== Proteome of ventral mantle glands in the striped pyjama squid Sepioloidea lineolata [1-429 of 1288] ==

The glands of the ventral mantle were dissected from the striped pyjama squid, a small benthic bottletail squid. These glands are thought to contribute to the copious viscous slime the animal releases when stressed. Proteins were identified against a transcriptome from the same species, with names assigned by homology.

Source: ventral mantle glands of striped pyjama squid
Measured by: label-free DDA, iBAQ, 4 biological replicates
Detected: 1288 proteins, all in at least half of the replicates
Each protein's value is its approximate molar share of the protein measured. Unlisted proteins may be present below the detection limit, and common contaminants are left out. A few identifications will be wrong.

1. m.35342 — 350000 ppm
2. m.46492 — 79000 ppm
3. m.49337 – Actin, adductor muscle — 62000 ppm
4. m.46709 – SUMO-activating enzyme subunit 2 — 55000 ppm
5. m.48832 – Arginine kinase — 16000 ppm
6. m.30291 – Histone H4 — 15000 ppm
7. m.47340 – Myosin heavy chain, striated muscle — 15000 ppm
8. m.38678 – Myosin heavy chain, striated muscle — 13000 ppm
9. m.12579 — 12000 ppm
10. m.42557 – Tropomyosin-2 — 11000 ppm
11. m.38353 – Myosin regulatory light chain LC-2, mantle muscle — 11000 ppm
12. m.16675 – 60 kDa neurofilament protein — 9800 ppm
13. m.41732 – Histone H2A — 9700 ppm
14. m.29631 — 9600 ppm
15. m.27226 – Actin, cytoplasmic 1 — 9400 ppm
16. m.34797 – Histone H2B type 2-E — 9100 ppm
17. m.45451 – Myosin catalytic light chain LC-1, mantle muscle — 8900 ppm
18. m.46731 – Paramyosin — 8600 ppm
19. m.9324 – Histone H3 — 8100 ppm
20. m.44979 – Retinol dehydrogenase 12 — 7500 ppm
21. m.20246 – Calmodulin — 7500 ppm
22. m.13674 – Annexin A7 — 7300 ppm
23. m.27182 – 70 kDa neurofilament protein — 7100 ppm
24. m.19542 – Calmodulin — 7000 ppm
25. m.15335 – Calmodulin-2 — 5400 ppm
26. m.38654 – Myosin heavy chain, striated muscle — 5400 ppm
27. m.37066 – Calpain-9 — 5300 ppm
28. m.24224 – CD109 antigen — 5300 ppm
29. m.25938 – Tropomyosin-2 — 5300 ppm
30. m.41859 – Transgelin — 4900 ppm
31. m.8958 – Cartilage matrix protein — 4800 ppm
32. m.17525 – Tropomyosin — 3800 ppm
33. m.31746 – Tubulin beta chain — 3600 ppm
34. m.25941 – Tropomyosin-2 — 3500 ppm
35. m.45201 – Calponin homolog OV9M — 3500 ppm
36. m.50409 – Galectin-6 — 3200 ppm
37. m.33884 – Glutathione S-transferase Mu 1 — 3100 ppm
38. m.36932 – Troponin C — 3000 ppm
39. m.9495 – Putative aminopeptidase W07G4.4 — 3000 ppm
40. m.44541 – Gelsolin-like protein 2 — 2600 ppm
41. m.33996 – Calcium-transporting ATPase sarcoplasmic/endoplasmic reticulum type — 2500 ppm
42. m.30921 – Fructose-bisphosphate aldolase — 2400 ppm
43. m.44789 – Synaptic vesicle membrane protein VAT-1 homolog-like — 2400 ppm
44. m.11902 – PDZ and LIM domain protein 1 — 2300 ppm
45. m.45915 – Tubulin alpha-1A chain — 2200 ppm
46. m.29523 – Glyceraldehyde-3-phosphate dehydrogenase — 2200 ppm
47. m.30062 – Receptor expression-enhancing protein 5 — 2000 ppm
48. TRINITY_DN54951_c0_g1_i1_frame_1_orf_1 — 2000 ppm
49. m.48233 – Phosphate-regulating neutral endopeptidase — 2000 ppm
50. m.12553 – Histone H1.0 — 1900 ppm
51. m.30577 – Filamin-A — 1800 ppm
52. m.44033 – Calponin-1 — 1800 ppm
53. m.56333 – Paramyosin — 1800 ppm
54. m.38495 – Collagen alpha-1(I) chain — 1800 ppm
55. m.41544 – Alpha-actinin, sarcomeric — 1700 ppm
56. m.14365 – Gastrotropin — 1700 ppm
57. m.46421 – Angiopoietin-related protein 1 — 1700 ppm
58. m.45375 – Troponin I — 1600 ppm
59. m.61087 – Probable glutathione S-transferase — 1500 ppm
60. m.25183 – Neuroendocrine convertase 1 — 1500 ppm
61. m.50786 – Lysosomal aspartic protease — 1500 ppm
62. m.48104 – Filamin-A — 1500 ppm
63. m.41599 – Barrier-to-autointegration factor — 1500 ppm
64. m.48888 – Calmodulin — 1500 ppm
65. m.48437 — 1400 ppm
66. m.42563 – Tropomyosin-2 — 1400 ppm
67. m.50644 – Protein hu-li tai shao — 1400 ppm
68. m.50204 — 1400 ppm
69. m.27234 – Collagen alpha-4(VI) chain — 1400 ppm
70. m.9645 – Transgelin-3 — 1300 ppm
71. m.37589 – Peptidyl-prolyl cis-trans isomerase — 1300 ppm
72. m.29630 — 1300 ppm, found in 3 of 4
73. m.46067 – Troponin T, skeletal muscle — 1300 ppm
74. m.47266 – 70 kDa neurofilament protein — 1300 ppm
75. m.29305 – Melanotransferrin — 1200 ppm
76. m.46423 – Angiopoietin-related protein 1 — 1200 ppm
77. m.34063 – Inter-alpha-trypsin inhibitor heavy chain H5 — 1200 ppm
78. m.34847 – Glyceraldehyde-3-phosphate dehydrogenase — 1200 ppm
79. m.29775 – Annexin A7 — 1200 ppm
80. m.25471 – Aquaporin-4 — 1100 ppm
81. m.34604 – Collagen alpha-1(II) chain — 1100 ppm
82. m.47680 – Spectrin beta chain — 1100 ppm
83. m.32567 – 14-3-3 protein epsilon — 1100 ppm
84. m.43084 – Tubulin beta chain — 1100 ppm
85. m.27463 – Peroxiredoxin-6 — 1100 ppm
86. m.41450 – Calpain-A — 1000 ppm
87. m.47918 – Spectrin alpha chain — 1000 ppm
88. m.27238 – Collagen alpha-6(VI) chain — 1000 ppm
89. m.24902 – Enolase — 980 ppm
90. m.28728 – Myosin-2 essential light chain — 940 ppm
91. m.16672 – ATP synthase subunit beta, mitochondrial — 910 ppm
92. m.45249 — 890 ppm
93. m.39483 – Nucleoside diphosphate kinase {ECO:0000255 — 890 ppm
94. m.15336 – Calmodulin — 860 ppm
95. m.38648 – Serotransferrin — 850 ppm
96. m.45051 – Gelsolin-like protein 2 — 850 ppm
97. m.42784 – Elongation factor 1-alpha — 830 ppm
98. m.56068 – Basement membrane-specific heparan sulfate proteoglycan core protein — 820 ppm
99. m.51437 – Cofilin — 820 ppm
100. m.45896 – Tubulin alpha-1D chain — 790 ppm
101. m.49867 – Myosin catalytic light chain LC-1, mantle muscle — 780 ppm
102. m.29866 – Putative uncharacterized oxidoreductase YDR541C — 780 ppm
103. m.40463 – Protein-glutamine gamma-glutamyltransferase K — 780 ppm
104. m.42155 – Cartilage matrix protein — 780 ppm
105. m.46098 – ADP,ATP carrier protein — 760 ppm
106. m.31806 – Neutral protease — 750 ppm
107. m.42695 – Lamin-B1 — 750 ppm
108. m.47529 – Myophilin — 740 ppm
109. m.23751 – Probable phosphoglycerate mutase — 720 ppm
110. m.38693 – Myosin heavy chain, striated muscle — 710 ppm, found in 3 of 4
111. TRINITY_DN40394_c0_g1_i1_frame_4_orf_1 – Calpain-5 — 710 ppm, found in 3 of 4
112. m.41250 – Deoxynucleoside triphosphate triphosphohydrolase SAMHD1 — 700 ppm
113. m.19234 – Triosephosphate isomerase B — 700 ppm
114. m.45964 — 700 ppm
115. m.14926 – Carboxypeptidase E — 690 ppm
116. m.18855 – Flotillin-2 — 680 ppm
117. m.50492 — 660 ppm
118. m.31208 – Collagen alpha-2(IV) chain — 660 ppm
119. m.17290 – ADP-sugar pyrophosphatase — 650 ppm
120. m.42172 – Kyphoscoliosis peptidase — 650 ppm
121. m.33630 – Poly(rC)-binding protein 3 — 640 ppm
122. m.46419 – Angiopoietin-related protein 1 — 640 ppm
123. m.44735 – Angiotensin-converting enzyme — 630 ppm
124. m.49664 – Ankyrin-2 — 600 ppm
125. m.6585 – Basement membrane-specific heparan sulfate proteoglycan core protein — 600 ppm
126. m.50479 – Thioredoxin-1 — 590 ppm
127. m.2711 — 590 ppm
128. m.33457 – Voltage-dependent anion-selective channel protein 2 — 570 ppm
129. m.45955 — 570 ppm
130. m.39770 – Guanine nucleotide-binding protein subunit beta — 560 ppm
131. m.18949 – Protein disulfide-isomerase — 560 ppm
132. m.25504 – Malate dehydrogenase, mitochondrial — 550 ppm
133. m.44076 – 70 kDa neurofilament protein — 530 ppm
134. m.47396 – ADP-ribosylation factor 2 — 520 ppm
135. m.33474 — 520 ppm
136. m.29354 – Ras-related protein Rab-1A — 520 ppm
137. m.34200 – Gelsolin-like protein 2 — 510 ppm
138. m.31551 – Ubiquitin-40S ribosomal protein S27a — 510 ppm
139. m.29763 – Glutathione S-transferase A — 500 ppm
140. m.44487 – Band 4.1-like protein 3 — 500 ppm
141. m.3898 – Histidine triad nucleotide-binding protein 2, mitochondrial — 500 ppm
142. m.57109 — 490 ppm
143. m.21177 – 14-3-3 protein epsilon — 490 ppm
144. m.37575 – Heat shock cognate 71 kDa protein — 490 ppm
145. m.47078 – Universal stress protein in QAH/OAS sulfhydrylase 3'region — 480 ppm
146. m.50544 – Bifunctional glutamate/proline--tRNA ligase — 480 ppm
147. m.20725 – Plastin-2 — 480 ppm
148. m.20475 – Moesin — 480 ppm
149. m.27152 – PDZ and LIM domain protein Zasp — 480 ppm
150. m.20963 – Dihydropyrimidinase — 480 ppm
151. m.50208 — 470 ppm
152. m.16875 – Tubulointerstitial nephritis antigen-like — 470 ppm
153. m.17496 – Peptidase inhibitor 15 — 460 ppm
154. m.25899 – Uncharacterized protein ZK1073.1 — 450 ppm
155. m.36599 – Tropomodulin-1 — 450 ppm
156. m.21801 – RNA-binding protein cabeza — 440 ppm
157. m.27057 – Peroxiredoxin 1 — 440 ppm
158. m.3302 – Basement membrane-specific heparan sulfate proteoglycan core protein — 430 ppm
159. m.21138 — 430 ppm
160. m.13187 – Thymidylate kinase — 420 ppm
161. m.45555 – Flotillin-1 — 420 ppm
162. m.36333 – Basement membrane-specific heparan sulfate proteoglycan core protein — 410 ppm
163. m.44358 – Collagen alpha-1(XI) chain — 410 ppm
164. m.22477 – WSC domain-containing protein 2 — 410 ppm
165. m.52629 – Superoxide dismutase — 410 ppm
166. m.30328 – Microtubule-associated protein RP/EB family member 1 — 410 ppm
167. m.26248 – Protein usf — 380 ppm
168. m.36074 – Opine dehydrogenase {ECO:0000303 — 380 ppm
169. m.27935 – Glycogenin-1 — 380 ppm
170. m.40252 – Tubulin alpha-1B chain — 380 ppm
171. m.23017 – Protein deglycase DJ-1 {ECO:0000303 — 370 ppm
172. TRINITY_DN64430_c0_g1_i1_frame_5_orf_1 — 370 ppm
173. m.26744 – Opioid growth factor receptor — 370 ppm
174. m.54941 — 370 ppm
175. m.11591 – Rab GDP dissociation inhibitor alpha — 360 ppm
176. m.28766 – PDZ and LIM domain protein Zasp — 360 ppm
177. m.37160 – Heterogeneous nuclear ribonucleoprotein U-like protein 1 — 360 ppm
178. m.20070 – Xaa-Pro dipeptidase — 350 ppm
179. m.24465 – Ras-related protein Rap-1b — 350 ppm
180. m.23264 – Collagen alpha-1(XII) chain — 350 ppm
181. m.42030 – Ras-related protein Rab-2 — 340 ppm
182. m.46909 – Apolipophorins — 340 ppm
183. m.18089 — 330 ppm
184. m.23177 – Kunitz-type serine protease inhibitor Vur-KIn — 330 ppm
185. m.13917 – Myophilin — 330 ppm
186. m.11895 – Arginase-1 — 330 ppm
187. m.22605 – Adenylyl cyclase-associated protein 2 — 330 ppm
188. m.14476 – Glutaredoxin-1 — 320 ppm
189. m.24700 – ATP synthase subunit alpha, mitochondrial — 320 ppm
190. m.23867 – Kyphoscoliosis peptidase — 320 ppm
191. m.31742 – Tubulin beta chain — 320 ppm
192. m.35293 – Protein-glutamine gamma-glutamyltransferase K — 320 ppm
193. m.48793 – Twitchin {ECO:0000303 — 320 ppm
194. m.26029 – Syntenin-1 — 320 ppm
195. m.24376 – Vesicle-associated membrane protein/synaptobrevin-binding protein — 310 ppm
196. m.22639 – Universal stress protein Mb2028c — 310 ppm
197. m.22582 – CD63 antigen — 310 ppm
198. m.15211 – Histone H2A.V — 300 ppm
199. m.36356 – Basement membrane-specific heparan sulfate proteoglycan core protein — 300 ppm
200. m.5570 – Profilin-1B — 290 ppm
201. m.61866 – 16 kDa calcium-binding protein — 290 ppm
202. m.11830 – Adenosylhomocysteinase A — 290 ppm
203. m.33749 – Histone H1.0 — 290 ppm
204. m.27455 – Sodium/calcium exchanger 2 — 290 ppm
205. m.30758 — 280 ppm
206. m.34947 – Caspase-7 — 280 ppm
207. m.26100 – Inosine-uridine preferring nucleoside hydrolase — 280 ppm
208. m.3308 — 280 ppm
209. m.46097 – Leukotriene A-4 hydrolase — 280 ppm
210. m.41901 – Adenylate kinase isoenzyme 5 — 280 ppm
211. m.17647 – Retinal dehydrogenase 2 — 280 ppm
212. m.57737 — 270 ppm
213. m.1896 — 270 ppm
214. m.37555 – Annexin A4 — 270 ppm
215. m.50491 — 270 ppm
216. m.39355 — 270 ppm
217. m.9477 – Malate dehydrogenase, cytoplasmic — 260 ppm
218. m.44139 – Fibrinogen-like protein 1 — 260 ppm
219. m.30113 – 14-3-3 protein zeta — 260 ppm
220. m.29158 – Glycogen phosphorylase, muscle form — 250 ppm
221. m.61864 – Calpain-5 — 250 ppm
222. m.20910 — 250 ppm
223. m.10911 – 40S ribosomal protein S15 — 240 ppm
224. m.60512 — 240 ppm
225. m.23674 – Pyruvate kinase PKM — 240 ppm
226. m.42681 – Lethal(2) giant larvae protein homolog 2 — 240 ppm
227. m.35180 – Ras-related protein Rab-10 — 240 ppm
228. m.40156 – Echinoderm microtubule-associated protein-like 1 — 240 ppm
229. m.50503 — 240 ppm
230. m.37312 – Myosin heavy chain, non-muscle — 240 ppm
231. m.41398 – Major egg antigen — 240 ppm
232. m.18708 – Protein disulfide-isomerase A3 — 240 ppm
233. m.28160 – Inter-alpha-trypsin inhibitor heavy chain H6 — 230 ppm
234. m.26360 — 230 ppm
235. m.55902 – Laminin subunit gamma-1 — 230 ppm
236. m.36328 – O-methyltransferase MdmC — 230 ppm
237. m.18697 – Neurofascin — 230 ppm
238. m.41594 – Heat shock protein HSP 90-alpha 1 — 230 ppm
239. m.47301 – Calmodulin — 230 ppm
240. m.23406 – Blastula protease 10 — 230 ppm
241. m.29460 – Ras-related C3 botulinum toxin substrate 1 — 230 ppm
242. m.28073 – Fatty acid-binding protein — 230 ppm
243. m.48290 – P-selectin — 230 ppm, found in 3 of 4
244. m.19144 – Hephaestin-like protein {ECO:0000303 — 230 ppm
245. m.16874 – Annexin A4 — 220 ppm
246. m.17689 – Argininosuccinate synthase — 220 ppm
247. m.39921 — 220 ppm
248. m.13680 – Actin-interacting protein 1 — 220 ppm
249. m.47595 – Phosphoglycerate kinase 1 — 220 ppm
250. m.42885 – 1-phosphatidylinositol 4,5-bisphosphate phosphodiesterase eta-2 — 220 ppm
251. m.46636 — 220 ppm
252. TRINITY_DN58993_c0_g1_i1_frame_2_orf_6 — 210 ppm, found in 3 of 4
253. m.24743 – Actin-related protein 2/3 complex subunit 4 — 210 ppm
254. m.7049 – Aspartate aminotransferase, mitochondrial — 210 ppm
255. m.18887 – Methylmalonic aciduria and homocystinuria type C protein — 210 ppm
256. m.27855 – Neuronal acetylcholine receptor subunit alpha-10 — 210 ppm
257. m.26881 – Peroxiredoxin-5, mitochondrial — 210 ppm
258. m.49144 – Ras-related protein Rab-5B — 210 ppm
259. m.15277 – S-formylglutathione hydrolase — 200 ppm
260. m.36840 — 200 ppm
261. m.18709 – Protein disulfide-isomerase A3 — 200 ppm
262. m.23985 – 60S acidic ribosomal protein P2 — 200 ppm
263. m.16279 – PDZ and LIM domain protein 1 — 190 ppm
264. m.47261 – 70 kDa neurofilament protein — 190 ppm
265. m.15264 – Major egg antigen — 190 ppm
266. m.18681 – Opioid growth factor receptor-like protein 1 — 190 ppm
267. m.35565 – Isocitrate dehydrogenase — 190 ppm
268. m.50709 – Sodium/potassium-transporting ATPase subunit alpha — 190 ppm
269. m.57539 – Carbonic anhydrase 14 — 190 ppm
270. m.39252 – Muscle LIM protein Mlp84B — 180 ppm
271. m.31497 – Aspartyl aminopeptidase — 180 ppm
272. m.4089 – Carbonyl reductase — 180 ppm
273. m.25558 – Twitchin {ECO:0000303 — 180 ppm
274. m.24086 – 60S acidic ribosomal protein P1 — 170 ppm
275. m.24073 – Ubiquitin-conjugating enzyme E2 L3 — 170 ppm, found in 3 of 4
276. m.39608 – Inter-alpha-trypsin inhibitor heavy chain H3 — 170 ppm
277. m.50212 — 170 ppm
278. m.41633 – Rho GDP-dissociation inhibitor 2 — 170 ppm
279. m.36124 – N(G),N(G)-dimethylarginine dimethylaminohydrolase 1 — 170 ppm
280. m.38117 – Acidic leucine-rich nuclear phosphoprotein 32 family member E — 160 ppm
281. m.35566 – Collagen alpha-2(IV) chain — 160 ppm
282. m.43264 – Ras-related protein Rab-7a — 160 ppm
283. m.53559 – Calpain-5 — 160 ppm
284. m.55368 — 160 ppm
285. m.16258 – Sodium/potassium-transporting ATPase subunit beta-1 — 160 ppm
286. m.46440 — 160 ppm
287. m.1729 – Laminin subunit beta-1 — 160 ppm
288. m.3952 – Actin-related protein 2/3 complex subunit 5-like protein — 160 ppm, found in 3 of 4
289. m.20261 — 160 ppm
290. m.9110 – Mechanosensory protein 2 — 160 ppm
291. m.22945 – ELAV-like protein 1 — 160 ppm
292. m.31357 – Scavenger receptor cysteine-rich domain superfamily protein {ECO:0000312 — 160 ppm
293. m.50223 — 160 ppm
294. m.11547 — 150 ppm, found in 3 of 4
295. m.33606 – Calmodulin-like protein 4 — 150 ppm
296. m.41753 – Major vault protein {ECO:0000312 — 150 ppm
297. m.43384 – 78 kDa glucose-regulated protein — 150 ppm
298. m.16347 – Macrophage migration inhibitory factor — 150 ppm
299. m.48746 – Ubiquitin carboxyl-terminal hydrolase isozyme L3 — 150 ppm
300. m.45480 – Microtubule-associated protein futsch — 150 ppm
301. m.45276 – Polypyrimidine tract-binding protein 2 — 140 ppm
302. m.22083 – 4-hydroxybutyrate coenzyme A transferase — 140 ppm
303. m.28571 – Guanine nucleotide-binding protein G(q) subunit alpha — 140 ppm
304. m.8627 – Monothiol glutaredoxin-S6 — 140 ppm, found in 3 of 4
305. m.50497 — 140 ppm, found in 3 of 4
306. m.14553 – Sideroflexin-2 — 140 ppm
307. m.50507 — 140 ppm
308. m.15062 – Xaa-Pro aminopeptidase 1 — 140 ppm
309. m.23579 – Peptidyl-prolyl cis-trans isomerase FKBP1A — 140 ppm, found in 3 of 4
310. m.30762 — 140 ppm
311. m.30460 – Retinol dehydrogenase 13 — 140 ppm
312. m.34088 – F-actin-capping protein subunit alpha — 140 ppm
313. m.19262 – Heterogeneous nuclear ribonucleoprotein A1 — 140 ppm
314. m.17742 – Guanine nucleotide-binding protein G(i) subunit alpha — 140 ppm
315. m.28450 – Sarcoplasmic calcium-binding proteins I, III, and IV — 130 ppm
316. m.24287 — 130 ppm
317. m.14182 – Cytochrome c oxidase subunit 5B, mitochondrial — 130 ppm
318. m.17759 – Peptidoglycan recognition protein — 130 ppm
319. m.30992 – Peptidyl-alpha-hydroxyglycine alpha-amidating lyase 2 — 130 ppm
320. m.20847 – ATP synthase subunit d, mitochondrial — 130 ppm
321. m.24543 – 5'-AMP-activated protein kinase subunit beta-2 — 130 ppm
322. m.19894 – Citrate synthase, mitochondrial — 130 ppm
323. m.57639 – Basement membrane-specific heparan sulfate proteoglycan core protein — 130 ppm
324. m.36400 – Peptidyl-prolyl cis-trans isomerase B — 130 ppm
325. m.27702 – Myoferlin — 120 ppm
326. m.16532 – UPF0764 protein C16orf89 homolog — 120 ppm
327. m.38966 – Four and a half LIM domains protein 2 — 120 ppm
328. m.6460 – Calmodulin — 120 ppm
329. m.38228 – Calcium/calmodulin-dependent protein kinase type II delta chain — 120 ppm
330. m.42548 – Tropomyosin-2 — 120 ppm
331. m.42275 – Heterogeneous nuclear ribonucleoprotein D0 — 120 ppm
332. m.32836 — 120 ppm, found in 3 of 4
333. m.44913 — 120 ppm
334. m.22907 – Calpain-9 — 120 ppm
335. m.30427 – 40S ribosomal protein S15a — 120 ppm
336. m.20029 – Glucose-6-phosphate isomerase {ECO:0000250 — 120 ppm
337. m.17417 – Glutathione S-transferase — 120 ppm
338. m.18919 – Phospholipase B-like 1 — 120 ppm, found in 3 of 4
339. m.34013 – NADH-cytochrome b5 reductase 3 — 120 ppm
340. m.48568 – Protocadherin-17 — 120 ppm
341. m.46036 – Smoothelin-like protein 1 — 110 ppm
342. m.31856 – Serine/arginine-rich splicing factor 7 — 110 ppm, found in 3 of 4
343. m.37578 – Heat shock cognate 71 kDa protein — 110 ppm
344. m.28745 – Peptidyl-prolyl cis-trans isomerase — 110 ppm
345. m.51460 – Cytosol aminopeptidase — 110 ppm
346. m.21162 – Adenosine deaminase — 110 ppm
347. m.18244 – Nicotinamide phosphoribosyltransferase — 110 ppm
348. m.30518 – Pantetheinase — 110 ppm
349. m.46481 – Arginine--tRNA ligase, cytoplasmic — 110 ppm
350. m.20216 – 60S ribosomal protein L9 — 110 ppm, found in 3 of 4
351. m.23747 – Nidogen-1 — 110 ppm
352. m.10328 – Ras-related protein Rab-10 — 110 ppm
353. m.33169 – Ras-like GTP-binding protein RHO — 110 ppm, found in 3 of 4
354. m.39958 – von Willebrand factor A domain-containing protein 8 — 110 ppm
355. m.18737 – Transaldolase — 110 ppm
356. m.27871 – ATP-dependent 6-phosphofructokinase, platelet type {ECO:0000255 — 100 ppm
357. m.26205 – Ornithine aminotransferase, mitochondrial — 100 ppm
358. m.47900 — 100 ppm
359. m.36549 – Acidic mammalian chitinase — 100 ppm
360. m.24661 – Tropomyosin-2 — 100 ppm
361. m.40253 – Tubulin alpha-1B chain — 100 ppm
362. m.9641 – Heterogeneous nuclear ribonucleoprotein A1 — 100 ppm
363. m.33328 – Fatty acid-binding protein homolog 9 — 100 ppm
364. m.2175 – 40S ribosomal protein S18 — 100 ppm
365. m.28546 – Protein SET — 100 ppm
366. m.30795 – 40S ribosomal protein S8 — 100 ppm
367. m.46783 – Guanine nucleotide-binding protein G(I)/G(S)/G(O) subunit gamma-12 — 100 ppm
368. m.33214 — 100 ppm
369. m.23960 – GTP-binding nuclear protein Ran — 99 ppm
370. m.25824 – Transketolase — 99 ppm
371. m.45052 – Gelsolin-like protein 2 — 98 ppm, found in 3 of 4
372. TRINITY_DN64430_c0_g2_i1_frame_5_orf_1 — 98 ppm, found in 3 of 4
373. m.16449 – Eukaryotic translation initiation factor 5A-1 — 98 ppm
374. m.26606 – Translationally-controlled tumor protein homolog — 97 ppm
375. m.50499 — 96 ppm
376. m.18877 – Opioid growth factor receptor-like protein 1 — 96 ppm, found in 3 of 4
377. m.30916 – Fructose-bisphosphate aldolase — 95 ppm
378. m.47461 – Alcohol dehydrogenase class-3 — 94 ppm
379. m.46204 – Methylmalonic aciduria and homocystinuria type C protein homolog — 93 ppm
380. m.50217 — 93 ppm
381. m.45078 — 93 ppm
382. m.34695 – Ubiquitin-like modifier-activating enzyme 1 — 92 ppm
383. m.46154 – Succinyl-CoA ligase — 90 ppm
384. m.12703 – ATP synthase-coupling factor 6, mitochondrial — 90 ppm
385. m.15448 – Profilin — 90 ppm
386. m.25399 – Adenosine kinase — 90 ppm
387. m.41761 — 89 ppm, found in 3 of 4
388. m.29155 – Glycogen phosphorylase, brain form — 89 ppm
389. m.62052 – ATP synthase F(0) complex subunit B1, mitochondrial — 89 ppm
390. m.41420 – Nicotinate phosphoribosyltransferase — 88 ppm
391. m.29560 – Fatty acid-binding protein, liver — 88 ppm
392. m.61175 – Proline dehydrogenase 1, mitochondrial — 87 ppm, found in 3 of 4
393. m.30599 – Poly(ADP-ribose) glycohydrolase ARH3 — 87 ppm
394. m.30239 – Myelin expression factor 2 — 87 ppm
395. m.33882 – Alpha-aminoadipic semialdehyde dehydrogenase — 86 ppm
396. m.10059 – 40S ribosomal protein S14 — 86 ppm
397. m.50193 — 86 ppm
398. m.17628 – Na(+)/H(+) exchange regulatory cofactor NHE-RF1 — 85 ppm
399. m.48570 – Protocadherin-19 — 85 ppm
400. m.40681 – Inorganic pyrophosphatase — 85 ppm
401. m.29105 – UMP-CMP kinase {ECO:0000255 — 84 ppm
402. m.42315 – High mobility group protein B3 — 84 ppm
403. m.18481 – Laminin subunit beta-2 — 84 ppm
404. m.19797 – 60S ribosomal protein L12 — 84 ppm, found in 3 of 4
405. m.31717 – Protein-L-isoaspartate(D-aspartate) O-methyltransferase — 84 ppm
406. m.3890 – Acyl-coenzyme A thioesterase 9, mitochondrial — 83 ppm, found in 3 of 4
407. m.17337 – Ribonuclease H1 — 83 ppm
408. m.14787 – Xaa-Pro aminopeptidase 1 — 83 ppm
409. m.41071 – Glutamine synthetase — 82 ppm
410. m.5414 – Small nuclear ribonucleoprotein Sm D3 — 82 ppm
411. m.33210 — 82 ppm
412. m.32272 – Probable aminopeptidase NPEPL1 — 81 ppm
413. m.58379 — 81 ppm
414. m.40653 – Periostin — 81 ppm
415. m.50219 — 80 ppm
416. m.439 – Protein casc4 — 80 ppm
417. m.9834 – Laminin subunit gamma-1 — 79 ppm
418. m.34099 — 79 ppm
419. m.36380 – Betaine--homocysteine S-methyltransferase 1 — 79 ppm, found in 3 of 4
420. m.24684 – Cytosolic non-specific dipeptidase — 79 ppm
421. m.31487 – Proteasome subunit alpha type-3 — 78 ppm
422. m.11108 – 40S ribosomal protein SA {ECO:0000255 — 78 ppm
423. m.46952 – Glutamine synthetase — 77 ppm
424. m.15243 – ADP-ribose pyrophosphatase, mitochondrial — 77 ppm, found in 3 of 4
425. m.24283 — 77 ppm
426. m.19558 – Protein disulfide-isomerase A6 — 77 ppm
427. m.50220 — 77 ppm
428. m.12894 – Proteasome subunit beta type-2 — 76 ppm
429. m.41481 – Lysosomal protective protein — 76 ppm

Two unannotated proteins dominate the list. Annexin A7, calpain-9, a galectin and a neutral endopeptidase are among the more abundant annotated entries. Muscle proteins such as myosin heavy chains and paramyosin are also present, so the dissected glands likely include some surrounding mantle tissue.